**Haloferax volcanii aspS aspartate--tRNA(Asp/Asn(ligase) [HVO_0677]**

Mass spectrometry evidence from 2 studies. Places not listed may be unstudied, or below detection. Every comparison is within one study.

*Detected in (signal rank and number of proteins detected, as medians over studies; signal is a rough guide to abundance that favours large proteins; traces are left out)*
• cultured cells  no. 9 of 2200 (1 study)

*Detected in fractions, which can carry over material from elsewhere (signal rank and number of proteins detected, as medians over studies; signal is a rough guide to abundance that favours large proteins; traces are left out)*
• cultured cells, soluble fraction  no. 15 of 2200 (1 study)
• cultured cells, membranes  no. 85 of 2200 (1 study)